## Proteome of human HEK293 cells expressing wild-type lamin A/C (rows 1–275 of 2480)

HEK293 is a widely used human cell line derived from embryonic kidney. LMNA encodes lamins A and C, intermediate-filament proteins that line the inner nuclear membrane, and mutations in this gene cause inherited cardiomyopathies among other laminopathies. These cells express the wild-type form of LMNA, providing a reference against which cardiomyopathy-linked mutant versions can be compared. Proteins were extracted with the photocleavable surfactant Azo and digested with trypsin.

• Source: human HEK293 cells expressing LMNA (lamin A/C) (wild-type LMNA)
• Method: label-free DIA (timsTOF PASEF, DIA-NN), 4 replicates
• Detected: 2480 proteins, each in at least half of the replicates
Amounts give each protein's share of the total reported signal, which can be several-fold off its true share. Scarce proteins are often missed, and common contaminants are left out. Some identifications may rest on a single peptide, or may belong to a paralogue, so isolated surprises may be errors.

{"Gene": "HSPE1", "Protein": "10 kDa heat shock protein, mitochondrial", "Share (ppm)": 15000}
{"Gene": "H1-4", "Protein": "Histone H1.4", "Share (ppm)": 14000}
{"Gene": "PRKCSH", "Protein": "Glucosidase 2 subunit beta", "Share (ppm)": 13000}
{"Gene": "H2AC11/H2AC7/H2AC20/…", "Protein": "Histone H2A type 1", "Share (ppm)": 13000}
{"Gene": "TPM3", "Protein": "Tropomyosin alpha-3 chain", "Share (ppm)": 10000}
{"Gene": "P4HB", "Protein": "Protein disulfide-isomerase", "Share (ppm)": 10000}
{"Gene": "ATP5PF", "Protein": "ATP synthase peripheral stalk subunit F6, mitochondrial", "Share (ppm)": 9100}
{"Gene": "EEF1B2", "Protein": "Elongation factor 1-beta", "Share (ppm)": 8700}
{"Gene": "ANP32E", "Protein": "Acidic leucine-rich nuclear phosphoprotein 32 family member E", "Share (ppm)": 8600}
{"Gene": "STMN1", "Protein": "Stathmin", "Share (ppm)": 7500}
{"Gene": "RPS28", "Protein": "Small ribosomal subunit protein eS28", "Share (ppm)": 7200}
{"Gene": "NCL", "Protein": "Nucleolin", "Share (ppm)": 7200}
{"Gene": "MYL6", "Protein": "Myosin light polypeptide 6", "Share (ppm)": 7100}
{"Gene": "NASP", "Protein": "Nuclear autoantigenic sperm protein", "Share (ppm)": 7000}
{"Gene": "PTMA", "Protein": "Prothymosin alpha", "Share (ppm)": 6800}
{"Gene": "ACTB", "Protein": "Actin, cytoplasmic 1", "Share (ppm)": 6700}
{"Gene": "PPIA", "Protein": "Peptidyl-prolyl cis-trans isomerase A", "Share (ppm)": 6700}
{"Gene": "KHSRP", "Protein": "Far upstream element-binding protein 2", "Share (ppm)": 6600}
{"Gene": "H2BC5", "Protein": "Histone H2B type 1-D", "Share (ppm)": 6600}
{"Gene": "CLTA", "Protein": "Clathrin light chain A", "Share (ppm)": 6500}
{"Gene": "NPM1", "Protein": "Nucleophosmin", "Share (ppm)": 6300}
{"Gene": "SRSF3", "Protein": "Serine/arginine-rich splicing factor 3", "Share (ppm)": 6300}
{"Gene": "TPM4", "Protein": "Tropomyosin alpha-4 chain", "Share (ppm)": 6000}
{"Gene": "SRSF1", "Protein": "Serine/arginine-rich splicing factor 1", "Share (ppm)": 6000}
{"Gene": "HSPD1", "Protein": "60 kDa heat shock protein, mitochondrial", "Share (ppm)": 6000}
{"Gene": "FAU", "Protein": "Ubiquitin-like FUBI-ribosomal protein eS30 fusion protein", "Share (ppm)": 5700}
{"Gene": "TBCA", "Protein": "Tubulin-specific chaperone A", "Share (ppm)": 5300}
{"Gene": "RCN2", "Protein": "Reticulocalbin-2", "Share (ppm)": 5300}
{"Gene": "RPS12", "Protein": "Small ribosomal subunit protein eS12", "Share (ppm)": 5000}
{"Gene": "VIM", "Protein": "Vimentin", "Share (ppm)": 4800}
{"Gene": "ATP5F1D", "Protein": "ATP synthase F(1) complex subunit delta, mitochondrial", "Share (ppm)": 4800}
{"Gene": "PDCD5", "Protein": "Programmed cell death protein 5", "Share (ppm)": 4600}
{"Gene": "RCN1", "Protein": "Reticulocalbin-1", "Share (ppm)": 4600}
{"Gene": "CNPY2", "Protein": "Protein canopy homolog 2", "Share (ppm)": 4400}
{"Gene": "MIF", "Protein": "Macrophage migration inhibitory factor", "Share (ppm)": 4300}
{"Gene": "SRSF2", "Protein": "Serine/arginine-rich splicing factor 2", "Share (ppm)": 4000}
{"Gene": "BTF3L4", "Protein": "Transcription factor BTF3 homolog 4", "Share (ppm)": 3900}
{"Gene": "PFDN2", "Protein": "Prefoldin subunit 2", "Share (ppm)": 3700}
{"Gene": "SARNP", "Protein": "SAP domain-containing ribonucleoprotein", "Share (ppm)": 3700}
{"Gene": "HSPA5", "Protein": "Endoplasmic reticulum chaperone BiP", "Share (ppm)": 3700}
{"Gene": "CCDC124", "Protein": "Coiled-coil domain-containing protein 124", "Share (ppm)": 3700}
{"Gene": "ENO1", "Protein": "Alpha-enolase", "Share (ppm)": 3600}
{"Gene": "SET", "Protein": "Protein SET", "Share (ppm)": 3600}
{"Gene": "CALU", "Protein": "Calumenin", "Share (ppm)": 3500}
{"Gene": "SUMO1", "Protein": "Small ubiquitin-related modifier 1", "Share (ppm)": 3400}
{"Gene": "TUBB", "Protein": "Tubulin beta chain", "Share (ppm)": 3400}
{"Gene": "HNRNPK", "Protein": "Heterogeneous nuclear ribonucleoprotein K", "Share (ppm)": 3300}
{"Gene": "HSPA9", "Protein": "Stress-70 protein, mitochondrial", "Share (ppm)": 3300}
{"Gene": "ALYREF", "Protein": "THO complex subunit 4", "Share (ppm)": 3200}
{"Gene": "JPT1", "Protein": "Jupiter microtubule associated homolog 1", "Share (ppm)": 3200}
{"Gene": "DCTN2", "Protein": "Dynactin subunit 2", "Share (ppm)": 3100}
{"Gene": "SGTA", "Protein": "Small glutamine-rich tetratricopeptide repeat-containing protein alpha", "Share (ppm)": 3000}
{"Gene": "COX5A", "Protein": "Cytochrome c oxidase subunit 5A, mitochondrial", "Share (ppm)": 3000}
{"Gene": "LAMTOR5", "Protein": "Ragulator complex protein LAMTOR5", "Share (ppm)": 3000}
{"Gene": "NUCB1", "Protein": "Nucleobindin-1", "Share (ppm)": 3000}
{"Gene": "HNRNPF", "Protein": "Heterogeneous nuclear ribonucleoprotein F", "Share (ppm)": 2900}
{"Gene": "LSM3", "Protein": "U6 snRNA-associated Sm-like protein LSm3", "Share (ppm)": 2900}
{"Gene": "TCOF1", "Protein": "Treacle protein", "Share (ppm)": 2900}
{"Gene": "CDV3", "Protein": "Protein CDV3 homolog", "Share (ppm)": 2900}
{"Gene": "HSP90AB1", "Protein": "Heat shock protein HSP 90-beta", "Share (ppm)": 2800}
{"Gene": "ST13", "Protein": "Hsc70-interacting protein", "Share (ppm)": 2800}
{"Gene": "ENSA", "Protein": "Alpha-endosulfine", "Share (ppm)": 2800}
{"Gene": "CALM1/CALM2/CALM3", "Protein": "Calmodulin-1", "Share (ppm)": 2700}
{"Gene": "MAPK1IP1L", "Protein": "MAPK-interacting and spindle-stabilizing protein-like", "Share (ppm)": 2700}
{"Gene": "RPS21", "Protein": "Small ribosomal subunit protein eS21", "Share (ppm)": 2700}
{"Gene": "HEXIM1", "Protein": "Protein HEXIM1", "Share (ppm)": 2700}
{"Gene": "DYNLRB1", "Protein": "Dynein light chain roadblock-type 1", "Share (ppm)": 2700}
{"Gene": "TAGLN2", "Protein": "Transgelin-2", "Share (ppm)": 2600}
{"Gene": "NUCKS1", "Protein": "Nuclear ubiquitous casein and cyclin-dependent kinase substrate 1", "Share (ppm)": 2600}
{"Gene": "DDAH1", "Protein": "N(G),N(G)-dimethylarginine dimethylaminohydrolase 1", "Share (ppm)": 2600}
{"Gene": "CALR", "Protein": "Calreticulin", "Share (ppm)": 2600}
{"Gene": "TMSB4X", "Protein": "Thymosin beta-4", "Share (ppm)": 2500}
{"Gene": "GAPDH", "Protein": "Glyceraldehyde-3-phosphate dehydrogenase", "Share (ppm)": 2500}
{"Gene": "TXNDC5", "Protein": "Thioredoxin domain-containing protein 5", "Share (ppm)": 2400}
{"Gene": "HSP90AA1", "Protein": "Heat shock protein HSP 90-alpha", "Share (ppm)": 2400}
{"Gene": "UBQLN4", "Protein": "Ubiquilin-4", "Share (ppm)": 2400}
{"Gene": "ATP5PD", "Protein": "ATP synthase peripheral stalk subunit d, mitochondrial", "Share (ppm)": 2400}
{"Gene": "PPM1G", "Protein": "Protein phosphatase 1G", "Share (ppm)": 2400}
{"Gene": "RPLP1", "Protein": "Large ribosomal subunit protein P1", "Share (ppm)": 2400}
{"Gene": "CLNS1A", "Protein": "Methylosome subunit pICln", "Share (ppm)": 2400}
{"Gene": "NAP1L1", "Protein": "Nucleosome assembly protein 1-like 1", "Share (ppm)": 2300}
{"Gene": "EIF5A", "Protein": "Eukaryotic translation initiation factor 5A-1", "Share (ppm)": 2300}
{"Gene": "EIF4H", "Protein": "Eukaryotic translation initiation factor 4H", "Share (ppm)": 2200}
{"Gene": "DBN1", "Protein": "Drebrin", "Share (ppm)": 2200}
{"Gene": "CFL1", "Protein": "Cofilin-1", "Share (ppm)": 2200}
{"Gene": "CHMP5", "Protein": "Charged multivesicular body protein 5", "Share (ppm)": 2200}
{"Gene": "EEF1D", "Protein": "Elongation factor 1-delta", "Share (ppm)": 2200}
{"Gene": "LSM5", "Protein": "U6 snRNA-associated Sm-like protein LSm5", "Share (ppm)": 2200}
{"Gene": "HMGN5", "Protein": "High mobility group nucleosome-binding domain-containing protein 5", "Share (ppm)": 2100}
{"Gene": "YWHAZ", "Protein": "14-3-3 protein zeta/delta", "Share (ppm)": 2100}
{"Gene": "HSP90AB2P", "Protein": "Putative heat shock protein HSP 90-beta 2", "Share (ppm)": 2100}
{"Gene": "SRSF9", "Protein": "Serine/arginine-rich splicing factor 9", "Share (ppm)": 2100}
{"Gene": "HNRNPA1", "Protein": "Heterogeneous nuclear ribonucleoprotein A1", "Share (ppm)": 2100}
{"Gene": "PGRMC1", "Protein": "Membrane-associated progesterone receptor component 1", "Share (ppm)": 2100}
{"Gene": "ZYX", "Protein": "Zyxin", "Share (ppm)": 2100}
{"Gene": "PPP1R14C", "Protein": "Protein phosphatase 1 regulatory subunit 14C", "Share (ppm)": 2000}
{"Gene": "CKB", "Protein": "Creatine kinase B-type", "Share (ppm)": 2000}
{"Gene": "PCNP", "Protein": "PEST proteolytic signal-containing nuclear protein", "Share (ppm)": 2000}
{"Gene": "ANP32A", "Protein": "Acidic leucine-rich nuclear phosphoprotein 32 family member A", "Share (ppm)": 2000}
{"Gene": "PDIA3", "Protein": "Protein disulfide-isomerase A3", "Share (ppm)": 2000}
{"Gene": "TMSB10", "Protein": "Thymosin beta-10", "Share (ppm)": 2000}
{"Gene": "RPS27A", "Protein": "Ubiquitin-ribosomal protein eS31 fusion protein", "Share (ppm)": 2000}
{"Gene": "KRT19", "Protein": "Keratin, type I cytoskeletal 19", "Share (ppm)": 2000}
{"Gene": "GLO1", "Protein": "Lactoylglutathione lyase", "Share (ppm)": 2000}
{"Gene": "PDAP1", "Protein": "28 kDa heat- and acid-stable phosphoprotein", "Share (ppm)": 2000}
{"Gene": "DNASE2", "Protein": "Deoxyribonuclease-2-alpha", "Share (ppm)": 2000}
{"Gene": "PDLIM1", "Protein": "PDZ and LIM domain protein 1", "Share (ppm)": 1900}
{"Gene": "PTMS", "Protein": "Parathymosin", "Share (ppm)": 1900}
{"Gene": "HMGB1", "Protein": "High mobility group protein B1", "Share (ppm)": 1900}
{"Gene": "LASP1", "Protein": "LIM and SH3 domain protein 1", "Share (ppm)": 1900}
{"Gene": "CMPK1", "Protein": "UMP-CMP kinase", "Share (ppm)": 1900}
{"Gene": "COX5B", "Protein": "Cytochrome c oxidase subunit 5B, mitochondrial", "Share (ppm)": 1900}
{"Gene": "EDF1", "Protein": "Endothelial differentiation-related factor 1", "Share (ppm)": 1900}
{"Gene": "HSPA8", "Protein": "Heat shock cognate 71 kDa protein", "Share (ppm)": 1900}
{"Gene": "TIMM10", "Protein": "Mitochondrial import inner membrane translocase subunit Tim10", "Share (ppm)": 1900}
{"Gene": "RBBP7", "Protein": "Histone-binding protein RBBP7", "Share (ppm)": 1800}
{"Gene": "RANBP1", "Protein": "Ran-specific GTPase-activating protein", "Share (ppm)": 1800}
{"Gene": "JPT2", "Protein": "Jupiter microtubule associated homolog 2", "Share (ppm)": 1800}
{"Gene": "HSPA1A/HSPA1B", "Protein": "Heat shock 70 kDa protein 1A", "Share (ppm)": 1800}
{"Gene": "HNRNPAB", "Protein": "Heterogeneous nuclear ribonucleoprotein A/B", "Share (ppm)": 1800}
{"Gene": "BSG", "Protein": "Basigin", "Share (ppm)": 1800}
{"Gene": "ERH", "Protein": "Enhancer of rudimentary homolog", "Share (ppm)": 1800}
{"Gene": "TSC22D1", "Protein": "TSC22 domain family protein 1", "Share (ppm)": 1800}
{"Gene": "RPLP2", "Protein": "Large ribosomal subunit protein P2", "Share (ppm)": 1700}
{"Gene": "MRPL12", "Protein": "Large ribosomal subunit protein bL12m", "Share (ppm)": 1700}
{"Gene": "HSPA1L", "Protein": "Heat shock 70 kDa protein 1-like", "Share (ppm)": 1700}
{"Gene": "UCHL1", "Protein": "Ubiquitin carboxyl-terminal hydrolase isozyme L1", "Share (ppm)": 1700}
{"Gene": "SERBP1", "Protein": "SERPINE1 mRNA-binding protein 1", "Share (ppm)": 1700}
{"Gene": "TXNDC17", "Protein": "Thioredoxin domain-containing protein 17", "Share (ppm)": 1700}
{"Gene": "PTGES3", "Protein": "Prostaglandin E synthase 3", "Share (ppm)": 1700}
{"Gene": "PRDX1", "Protein": "Peroxiredoxin-1", "Share (ppm)": 1700}
{"Gene": "TTC1", "Protein": "Tetratricopeptide repeat protein 1", "Share (ppm)": 1700}
{"Gene": "PCNA", "Protein": "Proliferating cell nuclear antigen", "Share (ppm)": 1700}
{"Gene": "YWHAB", "Protein": "14-3-3 protein beta/alpha", "Share (ppm)": 1700}
{"Gene": "ERP29", "Protein": "Endoplasmic reticulum resident protein 29", "Share (ppm)": 1600}
{"Gene": "HNRNPU", "Protein": "Heterogeneous nuclear ribonucleoprotein U", "Share (ppm)": 1600}
{"Gene": "MAP4", "Protein": "Microtubule-associated protein 4", "Share (ppm)": 1600}
{"Gene": "HINT1", "Protein": "Adenosine 5'-monophosphoramidase HINT1", "Share (ppm)": 1600}
{"Gene": "C1QBP", "Protein": "Complement component 1 Q subcomponent-binding protein, mitochondrial", "Share (ppm)": 1600}
{"Gene": "H4C1", "Protein": "Histone H4", "Share (ppm)": 1500}
{"Gene": "SH3BGRL3", "Protein": "SH3 domain-binding glutamic acid-rich-like protein 3", "Share (ppm)": 1500}
{"Gene": "TUBA1C", "Protein": "Tubulin alpha-1C chain", "Share (ppm)": 1500}
{"Gene": "MYL6B", "Protein": "Myosin light chain 6B", "Share (ppm)": 1500}
{"Gene": "FLNA", "Protein": "Filamin-A", "Share (ppm)": 1500}
{"Gene": "FABP5", "Protein": "Fatty acid-binding protein 5", "Share (ppm)": 1500}
{"Gene": "EEF1A1", "Protein": "Elongation factor 1-alpha 1", "Share (ppm)": 1500}
{"Gene": "NSFL1C", "Protein": "NSFL1 cofactor p47", "Share (ppm)": 1500}
{"Gene": "PSME3IP1", "Protein": "PSME3-interacting protein", "Share (ppm)": 1500}
{"Gene": "POLR2F", "Protein": "DNA-directed RNA polymerases I, II, and III subunit RPABC2", "Share (ppm)": 1500}
{"Gene": "RBM3", "Protein": "RNA-binding protein 3", "Share (ppm)": 1500}
{"Gene": "NENF", "Protein": "Neudesin", "Share (ppm)": 1500}
{"Gene": "PSMB6", "Protein": "Proteasome subunit beta type-6", "Share (ppm)": 1500}
{"Gene": "STMN2", "Protein": "Stathmin-2", "Share (ppm)": 1500}
{"Gene": "COX6B1", "Protein": "Cytochrome c oxidase subunit 6B1", "Share (ppm)": 1500}
{"Gene": "STIP1", "Protein": "Stress-induced-phosphoprotein 1", "Share (ppm)": 1500}
{"Gene": "PFDN6", "Protein": "Prefoldin subunit 6", "Share (ppm)": 1400}
{"Gene": "CHCHD2", "Protein": "Coiled-coil-helix-coiled-coil-helix domain-containing protein 2", "Share (ppm)": 1400}
{"Gene": "ACTG1", "Protein": "Actin, cytoplasmic 2", "Share (ppm)": 1400}
{"Gene": "PSMD10", "Protein": "26S proteasome non-ATPase regulatory subunit 10", "Share (ppm)": 1400}
{"Gene": "NUP62", "Protein": "Nuclear pore glycoprotein p62", "Share (ppm)": 1400}
{"Gene": "TUBB4B", "Protein": "Tubulin beta-4B chain", "Share (ppm)": 1400}
{"Gene": "RPL31", "Protein": "Large ribosomal subunit protein eL31", "Share (ppm)": 1400}
{"Gene": "TPI1", "Protein": "Triosephosphate isomerase", "Share (ppm)": 1400}
{"Gene": "MCRIP1", "Protein": "Mapk-regulated corepressor-interacting protein 1", "Share (ppm)": 1400}
{"Gene": "NUCB2", "Protein": "Nucleobindin-2", "Share (ppm)": 1400}
{"Gene": "HNRNPA2B1", "Protein": "Heterogeneous nuclear ribonucleoproteins A2/B1", "Share (ppm)": 1400}
{"Gene": "CTSB", "Protein": "Cathepsin B", "Share (ppm)": 1400}
{"Gene": "HSP90B1", "Protein": "Endoplasmin", "Share (ppm)": 1400}
{"Gene": "EEF2", "Protein": "Elongation factor 2", "Share (ppm)": 1400}
{"Gene": "CAST", "Protein": "Calpastatin", "Share (ppm)": 1300}
{"Gene": "TXN2", "Protein": "Thioredoxin, mitochondrial", "Share (ppm)": 1300}
{"Gene": "DAP", "Protein": "Death-associated protein 1", "Share (ppm)": 1300}
{"Gene": "HMGB2", "Protein": "High mobility group protein B2", "Share (ppm)": 1300}
{"Gene": "PFDN4", "Protein": "Prefoldin subunit 4", "Share (ppm)": 1300}
{"Gene": "PHGDH", "Protein": "D-3-phosphoglycerate dehydrogenase", "Share (ppm)": 1300}
{"Gene": "ZNRD2", "Protein": "Protein ZNRD2", "Share (ppm)": 1300}
{"Gene": "CBX1", "Protein": "Chromobox protein homolog 1", "Share (ppm)": 1300}
{"Gene": "ZRANB2", "Protein": "Zinc finger Ran-binding domain-containing protein 2", "Share (ppm)": 1300}
{"Gene": "CFDP1", "Protein": "Craniofacial development protein 1", "Share (ppm)": 1300}
{"Gene": "LMNB1", "Protein": "Lamin-B1", "Share (ppm)": 1300}
{"Gene": "GNS", "Protein": "N-acetylglucosamine-6-sulfatase", "Share (ppm)": 1300}
{"Gene": "PRDX2", "Protein": "Peroxiredoxin-2", "Share (ppm)": 1200}
{"Gene": "YWHAG", "Protein": "14-3-3 protein gamma", "Share (ppm)": 1200}
{"Gene": "NHERF1", "Protein": "Na(+)/H(+) exchange regulatory cofactor NHE-RF1", "Share (ppm)": 1200}
{"Gene": "UQCRH", "Protein": "Cytochrome b-c1 complex subunit 6, mitochondrial", "Share (ppm)": 1200}
{"Gene": "GATC", "Protein": "Glutamyl-tRNA(Gln) amidotransferase subunit C, mitochondrial", "Share (ppm)": 1200}
{"Gene": "SGTB", "Protein": "Small glutamine-rich tetratricopeptide repeat-containing protein beta", "Share (ppm)": 1200}
{"Gene": "HDGF", "Protein": "Hepatoma-derived growth factor", "Share (ppm)": 1200}
{"Gene": "YWHAQ", "Protein": "14-3-3 protein theta", "Share (ppm)": 1200}
{"Gene": "HDGFL2", "Protein": "Hepatoma-derived growth factor-related protein 2", "Share (ppm)": 1200}
{"Gene": "CBX5", "Protein": "Chromobox protein homolog 5", "Share (ppm)": 1200}
{"Gene": "YY1", "Protein": "Transcriptional repressor protein YY1", "Share (ppm)": 1200}
{"Gene": "CCT8", "Protein": "T-complex protein 1 subunit theta", "Share (ppm)": 1200}
{"Gene": "DBI", "Protein": "Acyl-CoA-binding protein", "Share (ppm)": 1200}
{"Gene": "ABRACL", "Protein": "Costars family protein ABRACL", "Share (ppm)": 1200}
{"Gene": "ALDOA", "Protein": "Fructose-bisphosphate aldolase A", "Share (ppm)": 1200}
{"Gene": "CTTN", "Protein": "Src substrate cortactin", "Share (ppm)": 1200}
{"Gene": "C19orf25", "Protein": "UPF0449 protein C19orf25", "Share (ppm)": 1200}
{"Gene": "SRSF6", "Protein": "Serine/arginine-rich splicing factor 6", "Share (ppm)": 1200}
{"Gene": "MARCKS", "Protein": "Myristoylated alanine-rich C-kinase substrate", "Share (ppm)": 1200}
{"Gene": "RABEP1", "Protein": "Rab GTPase-binding effector protein 1", "Share (ppm)": 1200}
{"Gene": "H1-10", "Protein": "Histone H1.10", "Share (ppm)": 1200}
{"Gene": "RPL3", "Protein": "Large ribosomal subunit protein uL3", "Share (ppm)": 1200}
{"Gene": "LMNA", "Protein": "Prelamin-A/C", "Share (ppm)": 1200}
{"Gene": "TSTD1", "Protein": "Thiosulfate:glutathione sulfurtransferase", "Share (ppm)": 1200}
{"Gene": "PQBP1", "Protein": "Polyglutamine-binding protein 1", "Share (ppm)": 1200}
{"Gene": "FDX2", "Protein": "Ferredoxin-2, mitochondrial", "Share (ppm)": 1200}
{"Gene": "CUTA", "Protein": "Protein CutA", "Share (ppm)": 1200}
{"Gene": "ITGB6", "Protein": "Integrin beta-6", "Share (ppm)": 1100}
{"Gene": "CEP43", "Protein": "Centrosomal protein 43", "Share (ppm)": 1100}
{"Gene": "NECTIN2", "Protein": "Nectin-2", "Share (ppm)": 1100}
{"Gene": "PFN1", "Protein": "Profilin-1", "Share (ppm)": 1100}
{"Gene": "ARPP19", "Protein": "cAMP-regulated phosphoprotein 19", "Share (ppm)": 1100}
{"Gene": "SRSF4", "Protein": "Serine/arginine-rich splicing factor 4", "Share (ppm)": 1100}
{"Gene": "RPS19", "Protein": "Small ribosomal subunit protein eS19", "Share (ppm)": 1100}
{"Gene": "H2AC21", "Protein": "Histone H2A type 2-B", "Share (ppm)": 1100}
{"Gene": "H1-2", "Protein": "Histone H1.2", "Share (ppm)": 1100}
{"Gene": "CBX3", "Protein": "Chromobox protein homolog 3", "Share (ppm)": 1100}
{"Gene": "SUMO2", "Protein": "Small ubiquitin-related modifier 2", "Share (ppm)": 1100}
{"Gene": "SNRPD2", "Protein": "Small nuclear ribonucleoprotein Sm D2", "Share (ppm)": 1100}
{"Gene": "MTREX", "Protein": "Exosome RNA helicase MTR4", "Share (ppm)": 1100}
{"Gene": "NACA", "Protein": "Nascent polypeptide-associated complex subunit alpha, muscle-specific form", "Share (ppm)": 1100}
{"Gene": "HNRNPDL", "Protein": "Heterogeneous nuclear ribonucleoprotein D-like", "Share (ppm)": 1100}
{"Gene": "H1-0", "Protein": "Histone H1.0", "Share (ppm)": 1100}
{"Gene": "HSPA7", "Protein": "Putative heat shock 70 kDa protein 7", "Share (ppm)": 1100}
{"Gene": "ITGB1", "Protein": "Integrin beta-1", "Share (ppm)": 1000}
{"Gene": "PARK7", "Protein": "Parkinson disease protein 7", "Share (ppm)": 1000}
{"Gene": "TXN", "Protein": "Thioredoxin", "Share (ppm)": 1000}
{"Gene": "TXNL1", "Protein": "Thioredoxin-like protein 1", "Share (ppm)": 1000}
{"Gene": "PPP1R2", "Protein": "Protein phosphatase inhibitor 2", "Share (ppm)": 1000}
{"Gene": "EIF4B", "Protein": "Eukaryotic translation initiation factor 4B", "Share (ppm)": 1000}
{"Gene": "ATP5F1A", "Protein": "ATP synthase F(1) complex subunit alpha, mitochondrial", "Share (ppm)": 1000}
{"Gene": "TPD52", "Protein": "Tumor protein D52", "Share (ppm)": 1000}
{"Gene": "ACTN4", "Protein": "Alpha-actinin-4", "Share (ppm)": 1000}
{"Gene": "SRSF11", "Protein": "Serine/arginine-rich splicing factor 11", "Share (ppm)": 1000}
{"Gene": "TPM1", "Protein": "Tropomyosin alpha-1 chain", "Share (ppm)": 1000}
{"Gene": "HYPK", "Protein": "Huntingtin-interacting protein K", "Share (ppm)": 1000}
{"Gene": "HDLBP", "Protein": "Vigilin", "Share (ppm)": 1000}
{"Gene": "HNRNPM", "Protein": "Heterogeneous nuclear ribonucleoprotein M", "Share (ppm)": 1000}
{"Gene": "HNRNPD", "Protein": "Heterogeneous nuclear ribonucleoprotein D0", "Share (ppm)": 990}
{"Gene": "PIN4", "Protein": "Peptidyl-prolyl cis-trans isomerase NIMA-interacting 4", "Share (ppm)": 990}
{"Gene": "TXNDC12", "Protein": "Thioredoxin domain-containing protein 12", "Share (ppm)": 990}
{"Gene": "SFN", "Protein": "14-3-3 protein sigma", "Share (ppm)": 970}
{"Gene": "STAM", "Protein": "Signal transducing adapter molecule 1", "Share (ppm)": 970}
{"Gene": "SF1", "Protein": "Splicing factor 1", "Share (ppm)": 960}
{"Gene": "GON7", "Protein": "EKC/KEOPS complex subunit GON7", "Share (ppm)": 960}
{"Gene": "DFFA", "Protein": "DNA fragmentation factor subunit alpha", "Share (ppm)": 960}
{"Gene": "IRGQ", "Protein": "Immunity-related GTPase family Q protein", "Share (ppm)": 960}
{"Gene": "CSTF2", "Protein": "Cleavage stimulation factor subunit 2", "Share (ppm)": 940}
{"Gene": "TMA7", "Protein": "Translation machinery-associated protein 7", "Share (ppm)": 940}
{"Gene": "CLTB", "Protein": "Clathrin light chain B", "Share (ppm)": 940}
{"Gene": "NAP1L4", "Protein": "Nucleosome assembly protein 1-like 4", "Share (ppm)": 940}
{"Gene": "DDX39B", "Protein": "Spliceosome RNA helicase DDX39B", "Share (ppm)": 930}
{"Gene": "PLIN3", "Protein": "Perilipin-3", "Share (ppm)": 930}
{"Gene": "TPM2", "Protein": "Tropomyosin beta chain", "Share (ppm)": 930}
{"Gene": "HNRNPUL2", "Protein": "Heterogeneous nuclear ribonucleoprotein U-like protein 2", "Share (ppm)": 930}
{"Gene": "FAM136A", "Protein": "Protein FAM136A", "Share (ppm)": 920}
{"Gene": "VCP", "Protein": "Transitional endoplasmic reticulum ATPase", "Share (ppm)": 920}
{"Gene": "TRIAP1", "Protein": "TP53-regulated inhibitor of apoptosis 1", "Share (ppm)": 910}
{"Gene": "COX17", "Protein": "Cytochrome c oxidase copper chaperone", "Share (ppm)": 910}
{"Gene": "EIF1AX", "Protein": "Eukaryotic translation initiation factor 1A, X-chromosomal", "Share (ppm)": 910}
{"Gene": "DUT", "Protein": "Deoxyuridine 5'-triphosphate nucleotidohydrolase, mitochondrial", "Share (ppm)": 910}
{"Gene": "PFDN1", "Protein": "Prefoldin subunit 1", "Share (ppm)": 910}
{"Gene": "BOLA2", "Protein": "BolA-like protein 2", "Share (ppm)": 910}
{"Gene": "TRAP1", "Protein": "Heat shock protein 75 kDa, mitochondrial", "Share (ppm)": 900}
{"Gene": "RPS16", "Protein": "Small ribosomal subunit protein uS9", "Share (ppm)": 900}
{"Gene": "SRSF5", "Protein": "Serine/arginine-rich splicing factor 5", "Share (ppm)": 900}
{"Gene": "SLC3A2", "Protein": "Amino acid transporter heavy chain SLC3A2", "Share (ppm)": 900}
{"Gene": "ACP1", "Protein": "Low molecular weight phosphotyrosine protein phosphatase", "Share (ppm)": 890}
{"Gene": "FKBP3", "Protein": "Peptidyl-prolyl cis-trans isomerase FKBP3", "Share (ppm)": 890}
{"Gene": "DBNL", "Protein": "Drebrin-like protein", "Share (ppm)": 890}
{"Gene": "PYM1", "Protein": "Partner of Y14 and mago", "Share (ppm)": 880}
{"Gene": "ZNF207", "Protein": "BUB3-interacting and GLEBS motif-containing protein ZNF207", "Share (ppm)": 870}
{"Gene": "TMPO", "Protein": "Lamina-associated polypeptide 2, isoforms beta/gamma", "Share (ppm)": 870}
{"Gene": "RPL8", "Protein": "Large ribosomal subunit protein uL2", "Share (ppm)": 870}

Chromatin and RNA-processing proteins rank prominently, including linker and core histones, the splicing factors SRSF1, SRSF2 and SRSF3, and the histone chaperones NASP, ANP32E and SET alongside nucleolin and nucleophosmin. ER luminal chaperones and calcium-binding proteins (P4HB, BiP, reticulocalbins 1 and 2, calumenin) and the mitochondrial chaperonin pair HSPE1 and HSPD1 are also near the top. Small, acidic proteins such as prothymosin alpha and stathmin are notably prominent. Values are each protein's share of the total measured intensity, not absolute amounts.